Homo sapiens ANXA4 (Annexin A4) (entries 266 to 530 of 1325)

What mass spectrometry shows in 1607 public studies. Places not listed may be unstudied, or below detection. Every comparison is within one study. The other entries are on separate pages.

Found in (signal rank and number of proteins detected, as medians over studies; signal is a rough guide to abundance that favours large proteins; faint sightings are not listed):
  HFF-1 cells | #380 of 4700 (4 studies, 340 to 680)
  HepaRG cells | #260 of 2200 (3 studies, 240 to 370)
  stem cell-derived islets | #380 of 4700 (1 study)
  urinary bladder | #310 of 3100 (2 studies, 280 to 350)
  KM12C cells | #460 of 6800 (1 study)
  amniotic fluid cells | #240 of 1800 (3 studies, 230 to 360)
  tear fluid | #300 of 2700 (6 studies, 180 to 530)
  thyroid gland | #360 of 4000 (3 studies, 230 to 420)
  dermal microvascular endothelial cells | #470 of 6700 (2 studies, 270 to 670)
  stratum corneum | #340 of 3500 (1 study)
  UPMM2 cells | #320 of 3000 (1 study)
  mature scar | #220 of 1400 (1 study)
  IMR-90 cells | #500 of 7500 (1 study)
  skin | #240 of 1800 (16 studies, middle half 190 to 320)
  Huh1 cells | #450 of 5900 (2 studies, 310 to 580)
  SW620 cells | #410 of 5000 (6 studies, 230 to 850)
  CD8+ T cell clones | #310 of 2800 (1 study)
  UPMM3 cells | #330 of 3200 (1 study)
  AGS cells | #430 of 5300 (3 studies, 350 to 480)
  mesenchymal stem cells | #410 of 4800 (4 studies, 370 to 730)
  skin tumor | #350 of 3500 (2 studies, 270 to 430)
  epidermis | #270 of 2100 (4 studies, 120 to 310)
  EA.hy926 cells | #530 of 7900 (2 studies, 480 to 580)
  nasal mucosa | #290 of 2400 (2 studies, 120 to 470)
  lymphoblastoid cells | #360 of 3600 (2 studies, 310 to 400)
  testicular peritubular cells | #300 of 2600 (2 studies, 280 to 330)
  THP-1 macrophages | #340 of 3200 (11 studies, middle half 210 to 410)
  Hs68 cells | #200 of 1200 (1 study)
  skull | #390 of 4200 (2 studies, 160 to 620)
  lung endothelial cells | #570 of 8500 (1 study)
  peripheral blood mononuclear cells | #480 of 5900 (5 studies, 220 to 960)
  liver endothelial cells | #570 of 8400 (1 study)
  AML blasts | #470 of 5800 (2 studies, 260 to 680)
  KM12 cells | #460 of 5500 (2 studies, 390 to 540)
  meninges | #330 of 2800 (2 studies, 220 to 440)
  skin epidermis | #97 of 240 (1 study)
  prostate | #320 of 2500 (5 studies, 190 to 690)
  olfactory mucosa | #360 of 3300 (1 study)
  Hep3B2.1-7 cells | #510 of 6600 (1 study)
  cardiac endothelial cells | #580 of 8400 (1 study)
  peripheral blood leukocytes | #410 of 4100 (1 study)
  pericytes (Homo sapiens with Human immunodeficiency virus 1 with Severe acute respiratory syndrome coronavirus 2) | #510 of 6500 (1 study)
  HFFF-TERT fibroblasts (Homo sapiens with Human betaherpesvirus 5) | #530 of 7000 (2 studies, 480 to 590)
  HFFF-TERT fibroblasts | #530 of 6900 (2 studies, 480 to 580)
  breast | #300 of 2300 (6 studies, 220 to 440)
  midbrain organoids | #510 of 6300 (1 study)
  melanoma tumor | #340 of 2700 (1 study)
  iPSC-derived retinal pigment epithelium | #560 of 7600 (1 study)
  skin fibroblasts | #400 of 3900 (10 studies, middle half 260 to 470)
  CD34+ hematopoietic stem/progenitor cells | #540 of 7000 (1 study)
  H1792 cells | #350 of 2900 (1 study)
  pancreatic ductal adenocarcinoma cells | #250 of 1400 (1 study)
  pericytes (Homo sapiens with Severe acute respiratory syndrome coronavirus 2) | #530 of 6500 (1 study)
  myospheres | #330 of 2500 (1 study)
  OE33 cells | #440 of 4600 (2 studies, 290 to 600)
  lymph node perfusate | #250 of 1500 (1 study)
  mural thrombus | #280 of 1700 (1 study)
  PL45 cells | #330 of 2500 (1 study)
  skeletal muscle myotubes | #390 of 3400 (2 studies, 340 to 440)
  breast lobules | #200 of 900 (1 study)
  monocytes (Homo sapiens with Zika virus) | #350 of 2800 (1 study)
  Ishikawa cells | #490 of 5400 (2 studies, 75 to 900)
  MD55A3 cells | #590 of 7700 (1 study)
  left atrium | #490 of 5300 (1 study)
  epiretinal membrane | #230 of 1200 (1 study)
  olfactory neuroepithelial cells | #370 of 2900 (1 study)
  kidney endothelial cells | #620 of 8500 (1 study)
  lung microvascular endothelial cells | #460 of 4600 (1 study)
  adrenal gland | #540 of 6300 (3 studies, 410 to 800)
  H4 cells | #490 of 5100 (1 study)
  HFFF-TERT fibroblasts (Homo sapiens with Vaccinia virus) | #570 of 6900 (2 studies, 560 to 590)
  sural nerve | #210 of 920 (1 study)
  SW480 and SW620 cells | #420 of 3700 (1 study)
  subcutaneous adipose tissue | #390 of 3100 (4 studies, 290 to 600)
  blood outgrowth endothelial cells | #640 of 8300 (1 study)
  monocytes | #380 of 2900 (4 studies, 360 to 1100)
  Hs 578T cells | #530 of 5800 (1 study)
  HaCaT cells (Homo sapiens with Human alphaherpesvirus 1) | #540 of 5800 (1 study)
  vertebral bone marrow | #200 of 760 (1 study)
  HFF-1 cells (Homo sapiens with Monkeypox virus) | #390 of 3000 (1 study)
  keratinocytes | #450 of 4100 (6 studies, 410 to 540)
  glomerulus | #290 of 1600 (6 studies, 260 to 340)
  HFFF2 cells (Homo sapiens with Human betaherpesvirus 5) | #590 of 6800 (1 study)
  DLD-1 cells | #470 of 4200 (8 studies, middle half 400 to 720)
  seminal plasma | #200 of 780 (1 study)
  HFFF-TERT fibroblasts (Homo sapiens with human cytomegalovirus) | #550 of 5800 (1 study)
  saliva (microbial community with Homo sapiens) | #250 of 1200 (2 studies, 83 to 430)
  urothelial cells | #620 of 7500 (1 study)
  H1299 cells | #620 of 7300 (3 studies, 290 to 800)
  H441 cells | #630 of 7600 (3 studies, 530 to 800)
  VL-17A cells | #570 of 6100 (1 study)
  cervical squamous cell carcinoma cells | #580 of 6300 (1 study)
  pancreatic β-like cell spheroids | #350 of 2400 (1 study)
  LNCaP AI cells | #600 of 6700 (1 study)
  monocyte-derived dendritic cells | #340 of 2100 (1 study)
  urothelial tumoroids | #450 of 3800 (1 study)
  urothelial tumor cells | #450 of 3700 (1 study)
  HCC827 cells | #500 of 4500 (2 studies, 220 to 770)
  OVSAHO cells | #520 of 5000 (1 study)
  urothelial cells (Homo sapiens with BK polyomavirus) | #650 of 7500 (1 study)
  intracranial artery | #150 of 420 (1 study)
  MEL202 R625G-DEG cells | #670 of 7900 (1 study)
  HaCaT cells | #360 of 2300 (10 studies, middle half 270 to 440)
  prostate tumor orthograft (Homo sapiens with Mus musculus) | #410 of 3000 (1 study)
  myoblasts (Homo sapiens with Zika virus) | #440 of 3300 (1 study)
  gastric tumor stroma | #300 of 1500 (1 study)
  ME-1 cells | #580 of 5800 (1 study)
  fibroblasts (Homo sapiens with Human betaherpesvirus 5) | #630 of 6900 (1 study)
  THP-1 macrophages (Homo sapiens with Vaccinia virus) | #650 of 7200 (1 study)
  ACHN cells | #450 of 3400 (1 study)
  MUTZ-3 cells | #500 of 4200 (1 study)
  SCC13 cells | #510 of 4400 (1 study)
  KGN cells | #490 of 4100 (3 studies, 370 to 750)
  CD34+ bone marrow cells | #500 of 4100 (1 study)
  tumor pericytes | #580 of 5600 (1 study)
  SK-MEL-28 cells | #660 of 7000 (2 studies, 580 to 730)
  aortic endothelial cells | #620 of 6100 (2 studies, 270 to 960)
  Panc-1 cells | #580 of 5300 (7 studies, 160 to 820)
  BJ-5ta cells | #630 of 6400 (1 study)
  RERF-LC-KJ cells | #450 of 3300 (1 study)
  dental pulp stem cells | #530 of 4400 (1 study)
  glomeruli | #280 of 1200 (4 studies, 220 to 300)
  hepatic progenitor cells | #470 of 3400 (1 study)
  Huh-7 Lunet cells | #420 of 2700 (1 study)
  thrombus | #340 of 1800 (2 studies, 280 to 390)
  acute myeloid leukemia cells | #530 of 4300 (1 study)
  internal thoracic artery endothelial cells | #440 of 3000 (1 study)
  visceral adipose tissue | #390 of 2300 (3 studies, 300 to 440)
  MFM223 and MDA-MB-231 cells | #680 of 6900 (1 study)
  tear fluid and conjunctival cells | #270 of 1100 (1 study)
  paraganglioma | #480 of 3500 (1 study)
  HUVEC | #640 of 6000 (7 studies, 510 to 860)
  iris | #440 of 2800 (1 study)
  tonsil | #500 of 3600 (2 studies, 470 to 520)
  mesangial cells | #690 of 6800 (1 study)
  spleen | #470 of 3200 (1 study)
  MDA-MB-435 cells | #380 of 2000 (1 study)
  N/TERT keratinocytes | #570 of 4700 (1 study)
  gingival crevicular fluid (Homo sapiens with microbial community) | #420 of 2500 (1 study)
  oral squamous cell carcinoma | #570 of 4600 (1 study)
  naive B cells | #480 of 3300 (2 studies, 340 to 620)
  right atrium | #610 of 5200 (2 studies, 590 to 630)
  fibroblasts | #700 of 6800 (5 studies, 440 to 2500)
  GP2d cells | #670 of 6200 (1 study)
  HUVEC-CS cells | #660 of 5900 (1 study)
  meibomian gland carcinoma cells | #530 of 3800 (1 study)
  Burkitt lymphoma tumor | #600 of 4900 (1 study)
  vagina (microbial community with Homo sapiens) | #200 of 520 (1 study)
  HBEC3-KT cells | #590 of 4600 (1 study)
  synovial fibroblasts | #550 of 4100 (2 studies, 210 to 900)
  osteosarcoma cells | #730 of 7100 (1 study)
  BT-474 cells | #660 of 5800 (4 studies, 530 to 830)
  MDA-MB-468 cells | #650 of 5600 (5 studies, 450 to 1200)
  SW480 cells | #700 of 6500 (9 studies, middle half 560 to 1100)
  glioblastoma cells | #610 of 4800 (6 studies, 520 to 1200)
  TEX cells | #720 of 6800 (1 study)
  Hs 766T cells | #430 of 2400 (2 studies, 320 to 540)
  HPDE cells | #440 of 2500 (1 study)
  92-1 cells | #480 of 2900 (1 study)
  NCI-H2030 cells | #670 of 5600 (2 studies, 560 to 770)
  cancer-associated fibroblasts | #730 of 6700 (2 studies, 280 to 1200)
  dermis | #430 of 2300 (3 studies, 130 to 480)
  NCI-H1650 cells | #520 of 3300 (1 study)
  HK-2 cells (Homo sapiens with Severe acute respiratory syndrome coronavirus 2) | #590 of 4300 (1 study)
  surgical drain fluid | #370 of 1700 (1 study)
  intermediate monocytes | #580 of 4100 (1 study)
  SU.86.86 cells | #800 of 7900 (1 study)
  umbilical artery | #200 of 500 (1 study)
  U1 cells (Homo sapiens with Human immunodeficiency virus 1) | #730 of 6400 (1 study)
  aortic smooth muscle cells | #660 of 5300 (1 study)
  endometrial stromal cells | #330 of 1300 (1 study)
  SW1710 cells | #460 of 2500 (1 study)
  iPSC-derived astrocytes (Homo sapiens with JC polyomavirus) | #800 of 7600 (1 study)
  differentiated neurons | #520 of 3200 (1 study)
  anus | #470 of 2600 (1 study)
  PC-3 cells | #700 of 5800 (10 studies, middle half 670 to 840)
  mammary gland | #290 of 950 (1 study)
  pancreatic cancer cells | #740 of 6300 (3 studies, 430 to 900)
  PNT1A cells | #680 of 5300 (1 study)
  SK-BR-3 cells | #700 of 5600 (3 studies, 650 to 1700)
  fibroblasts (Homo sapiens with Murine respirovirus) | #800 of 7300 (1 study)
  HFF cells infected with parasites (Toxoplasma gondii with Homo sapiens) | #600 of 4000 (1 study)
  endothelial cells | #490 of 2700 (2 studies, 440 to 540)
  liver sinusoidal endothelial cells | #780 of 6800 (1 study)
  NCI-H1568 cells | #800 of 7200 (1 study)
  AML cells | #720 of 5800 (4 studies, 110 to 990)
  LS174T cells | #650 of 4700 (2 studies, 480 to 830)
  QH cells | #560 of 3500 (1 study)
  iPSC-derived astrocytes | #780 of 6800 (4 studies, 660 to 890)
  H4 neuroglioma cells | #560 of 3500 (1 study)
  B cells | #520 of 2900 (3 studies, 320 to 710)
  hCMEC/D3 cells | #720 of 5500 (2 studies, 280 to 1100)
  SNU-387 cells | #770 of 6300 (2 studies, 330 to 1200)
  OECM-1 cells | #790 of 6700 (1 study)
  adipocytes | #590 of 3700 (2 studies, 450 to 740)
  coronary artery endothelial cells | #610 of 3900 (4 studies, 380 to 760)
  brain endothelial cells | #900 of 8500 (1 study)
  memory T cells | #730 of 5500 (1 study)
  retinal pigment epithelium | #840 of 7100 (1 study)
  KM12SM cells | #810 of 6700 (1 study)
  HPAC cells | #470 of 2200 (2 studies, 440 to 490)
  bone marrow mesenchymal stromal cells | #690 of 4800 (2 studies, 420 to 960)
  Caki-1 cells | #470 of 2200 (3 studies, 190 to 470)
  HFF-1 cells (Homo sapiens with Human betaherpesvirus 5) | #710 of 5100 (1 study)
  MIA PaCa-2 cells | #710 of 5000 (12 studies, middle half 640 to 1200)
  SK-N-SH cells (Homo sapiens with Severe acute respiratory syndrome coronavirus 2) | #680 of 4600 (1 study)
  right atrial appendage | #630 of 3900 (1 study)
  bone marrow | #630 of 3800 (2 studies, 610 to 650)
  astrocytes | #640 of 4000 (3 studies, 420 to 810)
  prostate cancer organoids | #860 of 7100 (1 study)
  gastric tumor tissue immune cells | #420 of 1600 (1 study)
  sperm | #660 of 4000 (7 studies, 410 to 2200)
  gingiva | #390 of 1400 (1 study)
  EGI-1 cells | #790 of 5800 (1 study)
  hTERT RPE-1 cells | #870 of 7100 (3 studies, 620 to 1400)
  T2 cells | #710 of 4700 (1 study)
  HSMM-C3 cells | #670 of 4100 (1 study)
  MCF7 cells | #670 of 4000 (35 studies, middle half 370 to 800)
  adipose-derived stem cells | #580 of 3100 (1 study)
  pancreatic stellate cells | #540 of 2600 (2 studies, 440 to 640)
  bone marrow mesenchymal progenitor cells | #630 of 3500 (1 study)
  infected red blood cells (Plasmodium falciparum with Homo sapiens) | #470 of 1900 (1 study)
  cultured cancer cells | #980 of 8300 (1 study)
  TT cells | #960 of 8100 (1 study)
  Patu-T cells | #570 of 2800 (1 study)
  chronic lymphocytic leukemia cells | #670 of 3800 (3 studies, 640 to 1100)
  bone marrow leukemic blasts | #500 of 2200 (1 study)
  22Rv1 cells | #770 of 5100 (8 studies, middle half 620 to 850)
  kidney cortex | #610 of 3100 (3 studies, 340 to 910)
  SNU-C5 cells (Homo sapiens with Escherichia coli) | #1000 of 9100 (1 study)
  NCI-H23 cells | #810 of 5400 (2 studies, 480 to 1100)
  peritoneum | #200 of 320 (1 study)
  SD-1 cells | #840 of 5700 (1 study)
  stool | #220 of 370 (1 study)
  SUM159PT cells | #830 of 5600 (6 studies, 660 to 1400)
  umbilical vein endothelial cells | #720 of 4100 (6 studies, 470 to 940)
  stool microbiome (microbial community with Homo sapiens) | #300 of 720 (1 study)
  KYSE-270 cells | #1000 of 8300 (1 study)
  BT-549 cells | #870 of 5900 (4 studies, 220 to 1100)
  SNU-C5 cells | #1000 of 8000 (1 study)
  HMEC-1 cells | #660 of 3300 (1 study)
  A431/CCKBR cells | #680 of 3500 (1 study)
  H226 cells | #640 of 3100 (1 study)
  SK-HEP-1 cells | #690 of 3600 (1 study)
  WM239A cells | #980 of 7200 (1 study)
  blood platelets | #590 of 2600 (4 studies, 520 to 900)
  Huh7 cells (Homo sapiens with Zika virus) | #490 of 1800 (1 study)
  iPSC-derived endothelial cells | #950 of 6700 (1 study)
  leukocytes | #350 of 880 (1 study)
  CD4+CCR6+ T cells | #830 of 5000 (1 study)
  wound fluid | #320 of 750 (1 study)
  GSC456 glioblastoma stem cells | #990 of 7000 (1 study)
  A431 cells | #930 of 6200 (4 studies, 320 to 3000)
  cervix | #260 of 460 (1 study)
  UT-7 cells | #920 of 5900 (1 study)
  lentoid bodies | #1100 of 8700 (1 study)
  cholangiocytes | #1000 of 7500 (1 study)
  myotubes | #600 of 2500 (3 studies, 570 to 950)
  UPMD2 cells | #680 of 3200 (1 study)
  arterial media | #310 of 670 (1 study)
  abdominal aorta | #300 of 600 (1 study)
  MCF10A cells | #710 of 3400 (11 studies, middle half 560 to 750)
  U937 cells | #890 of 5400 (6 studies, 420 to 1400)
  CHME3 cells | #750 of 3800 (1 study)
  prostate cancer cells | #1000 of 7100 (3 studies, 880 to 1800)